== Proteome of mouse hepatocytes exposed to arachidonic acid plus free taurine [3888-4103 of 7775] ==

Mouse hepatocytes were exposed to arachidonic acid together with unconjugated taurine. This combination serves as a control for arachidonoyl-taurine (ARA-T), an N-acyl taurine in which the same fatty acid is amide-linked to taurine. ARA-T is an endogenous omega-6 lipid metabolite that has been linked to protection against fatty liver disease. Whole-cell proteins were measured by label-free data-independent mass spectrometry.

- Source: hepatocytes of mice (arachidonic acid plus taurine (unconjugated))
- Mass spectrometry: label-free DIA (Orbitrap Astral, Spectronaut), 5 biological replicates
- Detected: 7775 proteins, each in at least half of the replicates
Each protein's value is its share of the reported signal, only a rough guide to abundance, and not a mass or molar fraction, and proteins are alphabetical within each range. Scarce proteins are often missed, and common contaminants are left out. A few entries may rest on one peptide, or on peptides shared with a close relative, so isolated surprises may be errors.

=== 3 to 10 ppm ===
- 1700009N14Rik, GTP-binding nuclear protein Ran [Q14AA6]
- Aatf, Protein AATF [Q9JKX4]
- Abca3, Phospholipid-transporting ATPase ABCA3 [Q8R420]
- Abhd4, (Lyso)-N-acylphosphatidylethanolamine lipase [Q8VD66]
- Abracl, Costars family protein ABRACL [Q4KML4]
- Acp3, Prostatic acid phosphatase [Q8CE08]
- Ada, Adenosine deaminase [P03958]
- Adprs, ADP-ribosylhydrolase ARH3 [Q8CG72]
- Ago1, Protein argonaute-1 [Q8CJG1]
- Aifm3, Apoptosis-inducing factor 3 [Q3TY86]
- Alg6, Dolichyl pyrophosphate Man9GlcNAc2 alpha-1,3-glucosyltransferase [Q3TAE8]
- Alkbh7, Alpha-ketoglutarate-dependent dioxygenase alkB homolog 7, mitochondrial [Q9D6Z0]
- Anxa3, Annexin A3 [O35639]
- Arl3, ADP-ribosylation factor-like protein 3 [Q9WUL7]
- Arl5b, ADP-ribosylation factor-like protein 5B [Q9D4P0]
- Arrb1, Beta-arrestin-1 [Q8BWG8]
- Aspscr1, Tether containing UBX domain for GLUT4 [Q8VBT9]
- Atp6v0a2, V-type proton ATPase 116 kDa subunit a 2 [P15920]
- Bccip, BRCA2 and CDKN1A-interacting protein [Q9CWI3]
- Brcc3, Lys-63-specific deubiquitinase BRCC36 [P46737]
- Brd4, Bromodomain-containing protein 4 [Q9ESU6]
- Brd9, Bromodomain-containing protein 9 [Q3UQU0]
- Bysl, Bystin [O54825]
- Camk2d, Calcium/calmodulin-dependent protein kinase type II subunit delta [Q6PHZ2]
- Cast, Calpastatin [P51125]
- Ccdc93, Coiled-coil domain-containing protein 93 [Q7TQK5]
- Cd99, CD99 antigen [Q8VCN6]
- Cdc40, Pre-mRNA-processing factor 17 [Q9DC48]
- Cdk5, Cyclin-dependent kinase 5 [P49615]
- Cdk7, Cyclin-dependent kinase 7 [Q03147]
- Chchd6, MICOS complex subunit Mic25 [Q91VN4]
- Chd2, Chromodomain-helicase-DNA-binding protein 2 [E9PZM4]
- Ckap5, Cytoskeleton-associated protein 5 [A2AGT5]
- Clcn3, H(+)/Cl(-) exchange transporter 3 [P51791]
- Cmtm8, CKLF-like MARVEL transmembrane domain-containing protein 8 [Q9CZR4]
- Cog4, Conserved oligomeric Golgi complex subunit 4 [Q8R1U1]
- Cox11, Cytochrome c oxidase assembly protein COX11, mitochondrial [Q6P8I6]
- Csnk1g3, Casein kinase I isoform gamma-3 [Q8C4X2]
- Cul3, Cullin-3 [Q9JLV5]
- Cuta, Protein CutA [Q9CQ89]
- Cybb, NADPH oxidase 2 [Q61093]
- Cystm1, Cysteine-rich and transmembrane domain-containing protein 1 [Q8K353]
- Czib, CXXC motif containing zinc binding protein [Q8BHG2]
- Dcaf13, DDB1- and CUL4-associated factor 13 [Q6PAC3]
- Dctn3, Dynactin subunit 3 [Q9Z0Y1]
- Ddx51, ATP-dependent RNA helicase DDX51 [Q6P9R1]
- Ddx54, ATP-dependent RNA helicase DDX54 [Q8K4L0]
- Ddx56, Probable ATP-dependent RNA helicase DDX56 [Q9D0R4]
- Degs1, Sphingolipid delta(4)-desaturase DES1 [O09005]
- Dennd10, DENN domain-containing protein 10 [Q9D8N2]
- Dnajb9, DnaJ homolog subfamily B member 9 [Q9QYI6]
- Dnajc10, DnaJ homolog subfamily C member 10 [Q9DC23]
- Dnajc8, DnaJ homolog subfamily C member 8 [Q6NZB0]
- Dnlz, DNL-type zinc finger protein [Q9D113]
- Dolk, Dolichol kinase [Q8R2Y3]
- Dynlrb1, Dynein light chain roadblock-type 1 [P62627]
- Eif2b2, Translation initiation factor eIF2B subunit beta [Q99LD9]
- Elmo2, Engulfment and cell motility protein 2 [Q8BHL5]
- Emg1, Ribosomal RNA small subunit methyltransferase NEP1 [O35130]
- Entpd8, Ectonucleoside triphosphate diphosphohydrolase 8 [Q8K0L2]
- Etnk2, Ethanolamine kinase 2 [A7MCT6]
- Exoc4, Exocyst complex component 4 [O35382]
- Exosc2, Exosome complex component RRP4 [Q8VBV3]
- F3, Tissue factor [P20352]
- F9, Coagulation factor IX [P16294]
- Fam120c, Constitutive coactivator of PPAR-gamma-like protein 2 [Q8C3F2]
- Fam20b, Glycosaminoglycan xylosylkinase [Q8VCS3]
- Fas, Tumor necrosis factor receptor superfamily member 6 [P25446]
- Fcer1g, High affinity immunoglobulin epsilon receptor subunit gamma [P20491]
- Fundc1, FUN14 domain-containing protein 1 [Q9DB70]
- Gatad2b, Transcriptional repressor p66-beta [Q8VHR5]
- Gatd1, Glutamine amidotransferase-like class 1 domain-containing protein 1 [Q8BFQ8]
- Gdap2, Ganglioside-induced differentiation-associated protein 2 [Q9DBL2]
- Gmpr2, GMP reductase 2 [Q99L27]
- Golga4, Golgin subfamily A member 4 [Q91VW5]
- Gpat4, Glycerol-3-phosphate acyltransferase 4 [Q8K2C8]
- Gpr182, G-protein coupled receptor 182 [P43142]
- Gpr89, Golgi pH regulator [Q8BS95]
- Gramd2b, GRAM domain-containing protein 2B [Q6PEM6]
- H2bc21, Histone H2B type 2-E [Q64524]
- Hectd3, E3 ubiquitin-protein ligase HECTD3 [Q3U487]
- Hook1, Protein Hook homolog 1 [Q8BIL5]
- Huwe1, E3 ubiquitin-protein ligase HUWE1 [Q7TMY8]
- Ifi27l2b, Interferon alpha-inducible protein 27-like protein 2B [Q8VC49]
- Igbp1, Immunoglobulin-binding protein 1 [Q61249]
- Igfbp4, Insulin-like growth factor-binding protein 4 [P47879]
- Ints5, Integrator complex subunit 5 [Q8CHT3]
- Ints7, Integrator complex subunit 7 [Q7TQK1]
- Ipo4, Importin-4 [Q8VI75]
- Ipo5, Importin-5 [Q8BKC5]
- Jagn1, Protein jagunal homolog 1 [Q5XKN4]
- Jchain, Immunoglobulin J chain [P01592]
- Kdm3a, Lysine-specific demethylase 3A [Q6PCM1]
- Kdm3b, Lysine-specific demethylase 3B [Q6ZPY7]
- Kif1c, Kinesin-like protein KIF1C [O35071]
- Klc4, Kinesin light chain 4 [Q9DBS5]
- Lancl1, Glutathione S-transferase LANCL1 [O89112]
- Lrch1, Leucine-rich repeat and calponin homology domain-containing protein 1 [P62046]
- Lsm14a, Protein LSM14 homolog A [Q8K2F8]
- Ly6d, Lymphocyte antigen 6D [P35459]
- Maco1, Macoilin [Q7TQE6]
- Mcm3ap, Germinal-center associated nuclear protein [Q9WUU9]
- Mfsd3, Major facilitator superfamily domain-containing protein 3 [Q5U419]
- Mios, GATOR2 complex protein MIOS [Q8VE19]
- Morc3, MORC family CW-type zinc finger protein 3 [F7BJB9]
- Msl1, Male-specific lethal 1 homolog [Q6PDM1]
- Mtm1, Myotubularin [Q9Z2C5]
- Mtrfr, Mitochondrial translation release factor in rescue [Q80VP5]
- Mtx3, Metaxin [D3YTP3]
- Mup20, Major urinary protein 20 [Q5FW60]
- Naa10, N-alpha-acetyltransferase 10 [Q9QY36]
- Nectin2, Nectin-2 [P32507]
- Nfxl1, Nuclear transcription factor, X-box binding-like 1 [E9Q8I7]
- Nfyc, Nuclear transcription factor Y subunit gamma [P70353]
- Ngef, Ephexin-1 [Q8CHT1]
- Nipal1, Magnesium transporter NIPA3 [Q8BMW7]
- Nol9, Polynucleotide 5'-hydroxyl-kinase NOL9 [Q3TZX8]
- Npl, N-acetylneuraminate lyase [Q9DCJ9]
- Nudt16, U8 snoRNA-decapping enzyme [Q6P3D0]
- Nvl, Nuclear valosin-containing protein-like [Q9DBY8]
- Ocln, Occludin [Q61146]
- Pak1ip1, p21-activated protein kinase-interacting protein 1 [Q9DCE5]
- Patj, InaD-like protein [Q63ZW7]
- Pgpep1, Pyroglutamyl-peptidase 1 [Q9ESW8]
- Pgs1, CDP-diacylglycerol--glycerol-3-phosphate 3-phosphatidyltransferase, mitochondrial [Q8BHF7]
- Phpt1, 14 kDa phosphohistidine phosphatase [Q9DAK9]
- Phyhd1, Phytanoyl-CoA dioxygenase domain-containing protein 1 [Q9DB26]
- Pigo, GPI ethanolamine phosphate transferase 3, catalytic subunit [Q9JJI6]
- Pnpla6, Patatin-like phospholipase domain-containing protein 6 [Q3TRM4]
- Polr2g, DNA-directed RNA polymerase II subunit RPB7 [P62488]
- Pomt2, Protein O-mannosyl-transferase 2 [Q8BGQ4]
- Ppat, Amidophosphoribosyltransferase [Q8CIH9]
- Ppip5k2, Inositol hexakisphosphate and diphosphoinositol-pentakisphosphate kinase 2 [Q6ZQB6]
- Ppm1l, Protein phosphatase 1L [Q8BHN0]
- Ppp1r12c, Protein phosphatase 1 regulatory subunit 12C [Q3UMT1]
- Ppp2r2a, Serine/threonine-protein phosphatase 2A 55 kDa regulatory subunit B alpha isoform [Q6P1F6]
- Prkaca, cAMP-dependent protein kinase catalytic subunit alpha [P05132]
- Prmt5, Protein arginine N-methyltransferase 5 [Q8CIG8]
- Prox1, Prospero homeobox protein 1 [P48437]
- Psme4, Proteasome activator complex subunit 4 [Q5SSW2]
- Ptpn9, Tyrosine-protein phosphatase non-receptor type 9 [O35239]
- Ptprd, Receptor-type tyrosine-protein phosphatase delta [Q64487]
- Ptprk, Receptor-type tyrosine-protein phosphatase kappa [P35822]
- Rab3gap2, Rab3 GTPase-activating protein non-catalytic subunit [Q8BMG7]
- Rbm19, Probable RNA-binding protein 19 [Q8R3C6]
- Rbm6, RNA binding motif protein 6 [Q3ULB0]
- Retreg2, Reticulophagy regulator 2 [Q6NS82]
- Rhoc, Rho-related GTP-binding protein RhoC [Q62159]
- Rnf20, E3 ubiquitin-protein ligase BRE1A [Q5DTM8]
- Rpl22l1, Ribosomal protein eL22-like 1 [Q9D7S7]
- Rptor, Regulatory-associated protein of mTOR [Q8K4Q0]
- Rtp4, Receptor-transporting protein 4 [Q9ER80]
- Sat2, Thialysine N-epsilon-acetyltransferase [Q6P8J2]
- Scap, Sterol regulatory element-binding protein cleavage-activating protein [Q6GQT6]
- Sdhaf4, Succinate dehydrogenase assembly factor 4, mitochondrial [Q8BTE0]
- Septin4, Septin-4 [P28661]
- Skic2, Superkiller complex protein 2 [Q6NZR5]
- Slc10a2, Ileal sodium/bile acid cotransporter [P70172]
- Slc16a3, Monocarboxylate transporter 4 [P57787]
- Slc25a19, Mitochondrial thiamine pyrophosphate carrier [Q9DAM5]
- Slc39a4, Zinc transporter ZIP4 [Q78IQ7]
- Smchd1, Structural maintenance of chromosomes flexible hinge domain-containing protein 1 [Q6P5D8]
- Sp100, Nuclear autoantigen Sp-100 [O35892]
- Spart, Spartin [Q8R1X6]
- Spty2d1, Protein SPT2 homolog [Q68FG3]
- Srr, Serine racemase [Q9QZX7]
- St3gal3, CMP-N-acetylneuraminate-beta-1,4-galactoside alpha-2,3-sialyltransferase [P97325]
- Stam2, Signal transducing adapter molecule 2 [O88811]
- Stk11, Serine/threonine-protein kinase STK11 [Q9WTK7]
- Strip1, Striatin-interacting protein 1 [Q8C079]
- Strn, Striatin [O55106]
- Stx16, Syntaxin-16 [Q8BVI5]
- Stxbp2, Syntaxin-binding protein 2 [Q64324]
- Syap1, Synapse-associated protein 1 [Q9D5V6]
- Tbc1d10a, TBC1 domain family member 10A [P58802]
- Tbcb, Tubulin-folding cofactor B [Q9D1E6]
- TCAIM, T-cell activation inhibitor, mitochondrial [Q66JZ4]
- Tcea1, Transcription elongation factor A protein 1 [P10711]
- Tdrkh, Tudor and KH domain-containing protein [Q80VL1]
- Tm4sf4, Transmembrane 4 L6 family member 4 [Q91XD3]
- Tmem150a, Transmembrane protein 150A [Q91WN2]
- Tmem18, Transmembrane protein 18 [Q3TUD9]
- Tmem230, Transmembrane protein 230 [Q8CIB6]
- Tmem63b, Mechanosensitive cation channel TMEM63B [Q3TWI9]
- Tmem87a, Transmembrane protein 87A [Q8BXN9]
- Tmppe, Transmembrane protein with metallophosphoesterase domain [D3Z286]
- Tnpo3, Transportin-3 [Q6P2B1]
- Tor1b, Torsin-1B [Q9ER41]
- Tor2a, Torsin-2A [Q8R1J9]
- Tpcn1, Two pore calcium channel protein 1 [Q9EQJ0]
- Trappc13, Trafficking protein particle complex subunit 13 [Q3TIR1]
- Tsn, Translin [Q62348]
- Tsr1, Pre-rRNA-processing protein TSR1 homolog [Q5SWD9]
- Ttll12, Tubulin--tyrosine ligase-like protein 12 [Q3UDE2]
- Uba2, SUMO-activating enzyme subunit 2 [Q9Z1F9]
- Ube2j2, Ubiquitin-conjugating enzyme E2 J2 [Q6P073]
- Ube2z, Ubiquitin-conjugating enzyme E2 Z [Q3UE37]
- Ubl5, Ubiquitin-like protein 5 [Q9EPV8]
- Ubp1, Upstream-binding protein 1 [Q811S7]
- Uchl3, Ubiquitin carboxyl-terminal hydrolase isozyme L3 [Q9JKB1]
- Upp2, Uridine phosphorylase 2 [Q8CGR7]
- Usp47, Ubiquitin carboxyl-terminal hydrolase 47 [Q8BY87]
- Utp6, U3 small nucleolar RNA-associated protein 6 homolog [Q8VCY6]
- Vps18, Vacuolar protein sorting-associated protein 18 homolog [Q8R307]
- Vps35l, VPS35 endosomal protein-sorting factor-like [Q8BWQ6]
- Vrk3, Serine/threonine-protein kinase VRK3 [Q8K3G5]
- Wapl, Wings apart-like protein homolog [Q65Z40]
- Washc1, WASH complex subunit 1 [Q8VDD8]
- Washc2, WASH complex subunit 2 [Q6PGL7]
- Wdr26, WD repeat-containing protein 26 [Q8C6G8]
- Wdr45b, WD repeat domain phosphoinositide-interacting protein 3 [Q9CR39]
- Wdr46, WD repeat-containing protein 46 [Q9Z0H1]
- Yif1a, Protein YIF1A [Q91XB7]
- Ythdc1, YTH domain-containing protein 1 [E9Q5K9]
- Zc3hc1, Zinc finger C3HC-type protein 1 [Q80YV2]
- Znfx1, NFX1-type zinc finger-containing protein 1 [Q8R151]